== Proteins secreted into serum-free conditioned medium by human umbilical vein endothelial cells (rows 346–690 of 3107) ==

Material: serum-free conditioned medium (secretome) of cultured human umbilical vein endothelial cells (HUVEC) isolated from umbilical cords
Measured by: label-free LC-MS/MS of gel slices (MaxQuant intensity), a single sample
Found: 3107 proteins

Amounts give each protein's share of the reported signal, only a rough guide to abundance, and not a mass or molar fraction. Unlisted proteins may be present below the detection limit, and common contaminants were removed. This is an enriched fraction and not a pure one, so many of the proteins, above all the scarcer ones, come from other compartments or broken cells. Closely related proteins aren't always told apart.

rank	gene	description	amount (%)
346	FKBP4	Peptidyl-prolyl cis-trans isomerase FKBP4	0.037
347	ETF1	Eukaryotic peptide chain release factor subunit 1	0.037
348	HNRNPA0	Heterogeneous nuclear ribonucleoprotein A0	0.036
349	PSMB6	Proteasome subunit beta type-6	0.036
350	GRN	Progranulin	0.036
351	PYGB	Glycogen phosphorylase, brain form	0.036
352	COL3A1	Collagen alpha-1(III) chain	0.036
353	ACTR1A	Alpha-centractin	0.036
354	PTPRF	Receptor-type tyrosine-protein phosphatase F	0.036
355	HSPH1	Heat shock protein 105 kDa	0.035
356	LGMN	Legumain	0.035
357	RPS3	Small ribosomal subunit protein uS3	0.035
358	FBLIM1	Filamin-binding LIM protein 1	0.035
359	RPS12	Small ribosomal subunit protein eS12	0.035
360	PSMD11	26S proteasome non-ATPase regulatory subunit 11	0.035
361	B2M	Beta-2-microglobulin	0.035
362	H2BC14/H2BC15/H2BC9/…	Histone H2B type 1-M	0.034
363	GLO1	Lactoylglutathione lyase	0.034
364	PSMB4	Proteasome subunit beta type-4	0.034
365	TIE1	Tyrosine-protein kinase receptor Tie-1	0.034
366	RCN1	Reticulocalbin-1	0.034
367	KARS1	Lysine--tRNA ligase	0.034
368	MAP4	Microtubule-associated protein 4	0.033
369	ARHGDIB	Rho GDP-dissociation inhibitor 2	0.033
370	SEC23A	Protein transport protein Sec23A	0.033
371	LASP1	LIM and SH3 domain protein 1	0.033
372	GNAI2	Guanine nucleotide-binding protein G(i) subunit alpha-2	0.033
373	CTSA	Lysosomal protective protein	0.033
374	MACF1	Microtubule actin crosslinking factor 1	0.033
375	IL6	Interleukin-6	0.033
376	PAICS	Bifunctional phosphoribosylaminoimidazole carboxylase/phosphoribosylaminoimidazole succinocarboxamide synthetase	0.033
377	PSMB7	Proteasome subunit beta type-7	0.032
378	SULF1	Extracellular sulfatase Sulf-1	0.032
379	PAPPA	Pappalysin-1	0.032
380	EEA1	Early endosome antigen 1	0.032
381	ESD	S-formylglutathione hydrolase	0.032
382	TGM2	Protein-glutamine gamma-glutamyltransferase 2	0.031
383	COPB1	Coatomer subunit beta	0.031
384	SEC31A	Protein transport protein Sec31A	0.031
385	FLRT2	Leucine-rich repeat transmembrane protein FLRT2	0.031
386	ARCN1	Coatomer subunit delta	0.031
387	DAG1	Dystroglycan 1	0.031
388	CNN2	Calponin-2	0.031
389	HEXB	Beta-hexosaminidase subunit beta	0.031
390	XRCC6	X-ray repair cross-complementing protein 6	0.031
391	SWAP70	Switch-associated protein 70	0.031
392	CTNNA1	Catenin alpha-1	0.031
393	HNRNPA3	Heterogeneous nuclear ribonucleoprotein A3	0.031
394	PRSS23	Serine protease 23	0.03
395	EIF3B	Eukaryotic translation initiation factor 3 subunit B	0.03
396	DNAJB11	DnaJ homolog subfamily B member 11	0.03
397	DPYSL2	Dihydropyrimidinase-related protein 2	0.03
398	APEX1	DNA repair nuclease/redox regulator APEX1	0.03
399	PSMB3	Proteasome subunit beta type-3	0.03
400	GSR	Glutathione reductase, mitochondrial	0.03
401	NTN4	Netrin-4	0.03
402	ANP32B	Acidic leucine-rich nuclear phosphoprotein 32 family member B	0.03
403	FHL1	Four and a half LIM domains protein 1	0.029
404	PRKCSH	Glucosidase 2 subunit beta	0.029
405	BLVRA	Biliverdin reductase A	0.029
406	QARS1	Glutamine--tRNA ligase	0.029
407	IDH1	Isocitrate dehydrogenase [NADP] cytoplasmic	0.029
408	CAVIN1	Caveolae-associated protein 1	0.029
409	CD59	CD59 glycoprotein	0.029
410	PGM3	Phosphoacetylglucosamine mutase	0.029
411	EIF3L	Eukaryotic translation initiation factor 3 subunit L	0.029
412	KIF5B	Kinesin-1 heavy chain	0.029
413	HK1	Hexokinase-1	0.029
414	EPRS1	Bifunctional glutamate/proline--tRNA ligase	0.029
415	IGFBP4	Insulin-like growth factor-binding protein 4	0.028
416	EIF3D	Eukaryotic translation initiation factor 3 subunit D	0.028
417	H3C1/H3C15/H3-4/…	Histone H3.1	0.028
418	CPPED1	Serine/threonine-protein phosphatase CPPED1	0.028
419	CNDP2	Cytosolic non-specific dipeptidase	0.028
420	RAC1/RAC3	Ras-related C3 botulinum toxin substrate 1	0.028
421	AP1M1	AP-1 complex subunit mu-1	0.028
422	TPP1	Tripeptidyl-peptidase 1	0.028
423	PSMD6	26S proteasome non-ATPase regulatory subunit 6	0.028
424	PSME1	Proteasome activator complex subunit 1	0.028
425	TUBB	Tubulin beta chain	0.028
426	UBE2N/UBE2NL	Ubiquitin-conjugating enzyme E2 N	0.027
427	SEC13	Protein SEC13 homolog	0.027
428	ERP44	Endoplasmic reticulum resident protein 44	0.027
429	PSMD2	26S proteasome non-ATPase regulatory subunit 2	0.027
430	COL1A2	Collagen alpha-2(I) chain	0.027
431	NES	Nestin	0.027
432	NACA	Nascent polypeptide-associated complex subunit alpha	0.027
433	XRCC5	X-ray repair cross-complementing protein 5	0.027
434	CBR1	Carbonyl reductase [NADPH] 1	0.027
435	PRDX5	Peroxiredoxin-5, mitochondrial	0.027
436	MMP10	Stromelysin-2	0.026
437	FLT1	Vascular endothelial growth factor receptor 1	0.026
438	GOT1	Aspartate aminotransferase, cytoplasmic	0.026
439	RTN4	Reticulon-4	0.026
440	TPM2	Tropomyosin beta chain	0.026
441	GLRX3	Glutaredoxin-3	0.026
442	DDX1	ATP-dependent RNA helicase DDX1	0.026
443	TXNL1	Thioredoxin-like protein 1	0.026
444	ARPC1A	Actin-related protein 2/3 complex subunit 1A	0.026
445	USP14	Ubiquitin carboxyl-terminal hydrolase 14	0.026
446	ADSL	Adenylosuccinate lyase	0.025
447	RSU1	Ras suppressor protein 1	0.025
448	ADSS2	Adenylosuccinate synthetase isozyme 2	0.025
449	VPS29	Vacuolar protein sorting-associated protein 29	0.025
450	PPP1CA	Serine/threonine-protein phosphatase PP1-alpha catalytic subunit	0.025
451	AKAP12	A-kinase anchor protein 12	0.025
452	PCDH1	Protocadherin-1	0.025
453	EIF3C/EIF3CL	Eukaryotic translation initiation factor 3 subunit C	0.025
454	LOX	Protein-lysine 6-oxidase	0.025
455	ACO2	Aconitate hydratase, mitochondrial	0.025
456	C1QB	Complement C1q subcomponent subunit B	0.024
457	MAPRE1	Microtubule-associated protein RP/EB family member 1	0.024
458	NANS	N-acetylneuraminate-9-phosphate synthase	0.024
459	TWF2	Twinfilin-2	0.024
460	EEF1B2	Elongation factor 1-beta	0.024
461	OTUB1	Ubiquitin thioesterase OTUB1	0.024
462	BLMH	Bleomycin hydrolase	0.024
463	DDX17	Probable ATP-dependent RNA helicase DDX17	0.024
464	RANGAP1	Ran GTPase-activating protein 1	0.024
465	RTCB	RNA-splicing ligase RtcB homolog	0.024
466	SRI	Sorcin	0.024
467	CAPN1	Calpain-1 catalytic subunit	0.024
468	SIL1	Nucleotide exchange factor SIL1	0.024
469	PAFAH1B3	Platelet-activating factor acetylhydrolase IB subunit alpha1	0.024
470	PTBP1	Polypyrimidine tract-binding protein 1	0.023
471	EIF3A	Eukaryotic translation initiation factor 3 subunit A	0.023
472	OLA1	Obg-like ATPase 1	0.023
473	NAPA	Alpha-soluble NSF attachment protein	0.023
474	GLUD1/GLUD2	Glutamate dehydrogenase 1, mitochondrial	0.023
475	THBS3	Thrombospondin-3	0.023
476	HLA-A	HLA class I histocompatibility antigen, A alpha chain	0.023
477	REXO2	Oligoribonuclease, mitochondrial	0.023
478	CORO1B	Coronin-1B	0.023
479	USO1	General vesicular transport factor p115	0.023
480	CLEC14A	C-type lectin domain family 14 member A	0.023
481	RNPEP	Aminopeptidase B	0.023
482	ATP6V1A	V-type proton ATPase catalytic subunit A	0.023
483	RBBP4	Histone-binding protein RBBP4	0.023
484	LAP3	Cytosol aminopeptidase	0.023
485	VPS26A	Vacuolar protein sorting-associated protein 26A	0.023
486	PSMD13	26S proteasome non-ATPase regulatory subunit 13	0.023
487	COL4A1	Collagen alpha-1(IV) chain	0.022
488	DDAH1	N(G),N(G)-dimethylarginine dimethylaminohydrolase 1	0.022
489	STMN1	Stathmin	0.022
490	FDPS	Farnesyl pyrophosphate synthase	0.022
491	RAB7A	Ras-related protein Rab-7a	0.022
492	SRPX2	Sushi repeat-containing protein SRPX2	0.022
493	EIF4G1	Eukaryotic translation initiation factor 4 gamma 1	0.022
494	ENG	Endoglin	0.022
495	COL6A1	Collagen alpha-1(VI) chain	0.022
496	PGM2L1	Glucose 1,6-bisphosphate synthase	0.022
497	HDGF	Hepatoma-derived growth factor	0.022
498	COPS4	COP9 signalosome complex subunit 4	0.021
499	TNPO1	Transportin-1	0.021
500	ELOB	Elongin-B	0.021
501	UBE2L3	Ubiquitin-conjugating enzyme E2 L3	0.021
502	PCNA	Proliferating cell nuclear antigen	0.021
503	VASP	Vasodilator-stimulated phosphoprotein	0.021
504	DCTN2	Dynactin subunit 2	0.021
505	PARVA	Alpha-parvin	0.021
506	LMAN2	Vesicular integral-membrane protein VIP36	0.021
507	CD93	Complement component C1q receptor	0.021
508	PSAT1	Phosphoserine aminotransferase	0.021
509	FSTL3	Follistatin-related protein 3	0.021
510	NARS1	Asparagine--tRNA ligase, cytoplasmic	0.02
511	PSMD3	26S proteasome non-ATPase regulatory subunit 3	0.02
512	CDC37	Hsp90 co-chaperone Cdc37	0.02
513	SOD1	Superoxide dismutase [Cu-Zn]	0.02
514	FST	Follistatin	0.02
515	IGFBP5	Insulin-like growth factor-binding protein 5	0.02
516	MYH10	Myosin-10	0.02
517	COPE	Coatomer subunit epsilon	0.02
518	EIF3H	Eukaryotic translation initiation factor 3 subunit H	0.02
519	G3BP1	Ras GTPase-activating protein-binding protein 1	0.02
520	RDX	Radixin	0.02
521	CAPNS1	Calpain small subunit 1	0.02
522	FERMT2	Fermitin family homolog 2	0.02
523	RPS20	Small ribosomal subunit protein uS10	0.02
524	CARS1	Cysteine--tRNA ligase, cytoplasmic	0.02
525	ALDH9A1	4-trimethylaminobutyraldehyde dehydrogenase	0.02
526	MAT2A	S-adenosylmethionine synthase isoform type-2	0.02
527	AP2M1	AP-2 complex subunit mu	0.019
528	APLP2	Amyloid beta precursor like protein 2	0.019
529	GNB1	Guanine nucleotide-binding protein G(I)/G(S)/G(T) subunit beta-1	0.019
530	ENO2	Gamma-enolase	0.019
531	UROD	Uroporphyrinogen decarboxylase	0.019
532	MARCKS	Myristoylated alanine-rich C-kinase substrate	0.019
533	EZR	Ezrin	0.019
534	CRIP2	Cysteine-rich protein 2	0.019
535	KTN1	Kinectin	0.019
536	PGM2	Phosphopentomutase	0.019
537	ATIC	Bifunctional purine biosynthesis protein ATIC	0.019
538	HNRNPR	Heterogeneous nuclear ribonucleoprotein R	0.019
539	ANXA6	Annexin A6	0.019
540	ADH5	Alcohol dehydrogenase class-3	0.019
541	RAB6A	Ras-related protein Rab-6A	0.019
542	CTTN	Src substrate cortactin	0.019
543	SERBP1	SERPINE1 mRNA-binding protein 1	0.019
544	PF4	Platelet factor 4	0.019
545	TIGAR	Fructose-2,6-bisphosphatase TIGAR	0.019
546	SFPQ	Splicing factor, proline- and glutamine-rich	0.019
547	TUBA1C	Tubulin alpha-1C chain	0.019
548	IPO7	Importin-7	0.019
549	HSPA13	Heat shock 70 kDa protein 13	0.019
550	HNRNPAB	Heterogeneous nuclear ribonucleoprotein A/B	0.019
551	EIF3F	Eukaryotic translation initiation factor 3 subunit F	0.019
552	GFPT1	Glutamine--fructose-6-phosphate aminotransferase [isomerizing] 1	0.019
553	EIF4A2	Eukaryotic initiation factor 4A-II	0.019
554	PCDH10	Protocadherin-10	0.019
555	CD44	CD44 antigen	0.018
556	C1QTNF5	Complement C1q tumor necrosis factor-related protein 5	0.018
557	EXT2	Exostosin-2	0.018
558	GOLM1	Golgi membrane protein 1	0.018
559	ACO1	Cytoplasmic aconitate hydratase	0.018
560	LTBP3	Latent-transforming growth factor beta-binding protein 3	0.018
561	GLOD4	Glyoxalase domain-containing protein 4	0.018
562	DDX6	Probable ATP-dependent RNA helicase DDX6	0.018
563	TFRC	Transferrin receptor protein 1	0.018
564	SBDS	Ribosome maturation protein SBDS	0.018
565	ESM1	Endothelial cell-specific molecule 1	0.018
566	ATP5F1B	ATP synthase F(1) complex subunit beta, mitochondrial	0.018
567	RUVBL1	RuvB-like 1	0.018
568	DDAH2	Putative hydrolase DDAH2	0.018
569	NAGK	N-acetyl-D-glucosamine kinase	0.018
570	YBX1	Y-box-binding protein 1	0.018
571	PPP5C	Serine/threonine-protein phosphatase 5	0.018
572	GSS	Glutathione synthetase	0.018
573	FERMT3	Fermitin family homolog 3	0.017
574	ATP6AP2	Renin receptor	0.017
575	PEPD	Xaa-Pro dipeptidase	0.017
576	TWSG1	Twisted gastrulation protein homolog 1	0.017
577	MTAP	S-methyl-5'-thioadenosine phosphorylase	0.017
578	RPL22	Large ribosomal subunit protein eL22	0.017
579	AEBP1	Adipocyte enhancer-binding protein 1	0.017
580	ISG15	Ubiquitin-like protein ISG15	0.017
581	GNS	N-acetylglucosamine-6-sulfatase	0.017
582	EIF5B	Eukaryotic translation initiation factor 5B	0.017
583	EIF6	Eukaryotic translation initiation factor 6	0.017
584	CAPN2	Calpain-2 catalytic subunit	0.017
585	SOD2	Superoxide dismutase [Mn], mitochondrial	0.017
586	ICAM2	Intercellular adhesion molecule 2	0.017
587	PRDX3	Thioredoxin-dependent peroxide reductase, mitochondrial	0.017
588	COPS2	COP9 signalosome complex subunit 2	0.017
589	GART	Trifunctional purine biosynthetic protein adenosine-3	0.017
590	NIBAN2	Protein Niban 2	0.017
591	DHX9	ATP-dependent RNA helicase A	0.017
592	PLTP	Phospholipid transfer protein	0.017
593	MYH14	Myosin-14	0.017
594	EFEMP2	EGF-containing fibulin-like extracellular matrix protein 2	0.017
595	TGFB1	Transforming growth factor beta-1 proprotein	0.017
596	PRKACA	cAMP-dependent protein kinase catalytic subunit alpha	0.017
597	CAB39	Calcium-binding protein 39	0.016
598	GLA	Alpha-galactosidase A	0.016
599	BZW2	eIF5-mimic protein 1	0.016
600	CMPK1	UMP-CMP kinase	0.016
601	DCTN1	Dynactin subunit 1	0.016
602	FUBP1	Far upstream element-binding protein 1	0.016
603	ANP32A	Acidic leucine-rich nuclear phosphoprotein 32 family member A	0.016
604	NUDT5	ADP-sugar pyrophosphatase	0.016
605	ADK	Adenosine kinase	0.016
606	AARS1	Alanine--tRNA ligase, cytoplasmic	0.016
607	RCC2	Protein RCC2	0.016
608	BCAT1	Branched-chain-amino-acid aminotransferase, cytosolic	0.016
609	IARS1	Isoleucine--tRNA ligase, cytoplasmic	0.016
610	ATP6V1B2	V-type proton ATPase subunit B, brain isoform	0.016
611	PCBP2	Poly(rC)-binding protein 2	0.016
612	BPNT1	3'(2'),5'-bisphosphate nucleotidase 1	0.016
613	ITGB1	Integrin beta-1	0.015
614	ELAVL1	ELAV-like protein 1	0.015
615	GBP1	Guanylate-binding protein 1	0.015
616	BZW1	eIF5-mimic protein 2	0.015
617	MYDGF	Myeloid-derived growth factor	0.015
618	CFL2	Cofilin-2	0.015
619	SEC22B	Vesicle-trafficking protein SEC22b	0.015
620	RUVBL2	RuvB-like 2	0.015
621	XPO1	Exportin-1	0.015
622	B4GALT1	Beta-1,4-galactosyltransferase 1	0.015
623	PPP2CB	Serine/threonine-protein phosphatase 2A catalytic subunit beta isoform	0.015
624	CTSL	Procathepsin L	0.015
625	PGLS	6-phosphogluconolactonase	0.015
626	DDX3X/DDX3Y	ATP-dependent RNA helicase DDX3X	0.015
627	NID1	Nidogen-1	0.015
628	HNRNPU	Heterogeneous nuclear ribonucleoprotein U	0.015
629	ACOT7	Cytosolic acyl coenzyme A thioester hydrolase	0.015
630	PTPRB	Receptor-type tyrosine-protein phosphatase beta	0.015
631	PYGL	Glycogen phosphorylase, liver form	0.015
632	FTH1	Ferritin heavy chain	0.014
633	GALNT1	Polypeptide N-acetylgalactosaminyltransferase 1	0.014
634	PCMT1	Protein-L-isoaspartate(D-aspartate) O-methyltransferase	0.014
635	AIMP1	Aminoacyl tRNA synthase complex-interacting multifunctional protein 1	0.014
636	CAPG	Macrophage-capping protein	0.014
637	PAM	Peptidyl-glycine alpha-amidating monooxygenase	0.014
638	GSPT1/GSPT2	Eukaryotic peptide chain release factor GTP-binding subunit ERF3A	0.014
639	P3H1	Prolyl 3-hydroxylase 1	0.014
640	NUCB2	Nucleobindin-2	0.014
641	TUBB8	Tubulin beta-8 chain	0.014
642	C4BPA	C4b-binding protein alpha chain	0.014
643	PACSIN2	Protein kinase C and casein kinase substrate in neurons protein 2	0.014
644	C4B	Complement C4-B	0.014
645	GLG1	Golgi apparatus protein 1	0.014
646	PPP2R2A	Serine/threonine-protein phosphatase 2A 55 kDa regulatory subunit B alpha isoform	0.014
647	VARS1	Valine--tRNA ligase	0.014
648	COL8A1	Collagen alpha-1(VIII) chain	0.014
649	EIF2A	Eukaryotic translation initiation factor 2A	0.014
650	PRPF19	Pre-mRNA-processing factor 19	0.014
651	DBN1	Drebrin	0.014
652	SDCBP	Syntenin-1	0.014
653	ACAA2	3-ketoacyl-CoA thiolase, mitochondrial	0.014
654	TPP2	Tripeptidyl-peptidase 2	0.014
655	HEXA	Beta-hexosaminidase subunit alpha	0.014
656	PSME2	Proteasome activator complex subunit 2	0.014
657	EPB41L3	Band 4.1-like protein 3	0.014
658	PITPNA	Phosphatidylinositol transfer protein alpha isoform	0.013
659	KCTD12	BTB/POZ domain-containing protein KCTD12	0.013
660	EXT1	Exostosin-1	0.013
661	KPNA4	Importin subunit alpha-3	0.013
662	UPF1	Regulator of nonsense transcripts 1	0.013
663	COPS6	COP9 signalosome complex subunit 6	0.013
664	SUGT1	Protein SGT1 homolog	0.013
665	PRDX4	Peroxiredoxin-4	0.013
666	CACYBP	Calcyclin-binding protein	0.013
667	PSMC2	26S proteasome regulatory subunit 7	0.013
668	PSMC4	26S proteasome regulatory subunit 6B	0.013
669	SUMO2	Small ubiquitin-related modifier 2	0.013
670	HNRNPF	Heterogeneous nuclear ribonucleoprotein F	0.013
671	PRKAR1A	cAMP-dependent protein kinase type I-alpha regulatory subunit	0.013
672	RPLP2	Large ribosomal subunit protein P2	0.013
673	NSFL1C	NSFL1 cofactor p47	0.013
674	PDLIM1	PDZ and LIM domain protein 1	0.013
675	DYNC1I2	Cytoplasmic dynein 1 intermediate chain 2	0.013
676	ESYT1	Extended synaptotagmin-1	0.013
677	LMNB1	Lamin-B1	0.013
678	COL18A1	Collagen alpha-1(XVIII) chain	0.013
679	EIF1AX/EIF1AY	Eukaryotic translation initiation factor 1A, X-chromosomal	0.013
680	CYCS	Cytochrome c	0.013
681	PSMC1	26S proteasome regulatory subunit 4	0.013
682	COPS5	COP9 signalosome complex subunit 5	0.013
683	CD109	CD109 antigen	0.013
684	EIF3M	Eukaryotic translation initiation factor 3 subunit M	0.013
685	NECTIN2	Nectin-2	0.013
686	CDH13	Cadherin-13	0.012
687	DLD	Dihydrolipoyl dehydrogenase, mitochondrial	0.012
688	ABCE1	ATP-binding cassette sub-family E member 1	0.012
689	CXCL1	Growth-regulated alpha protein	0.012
690	C1QC	Complement C1q subcomponent subunit C	0.012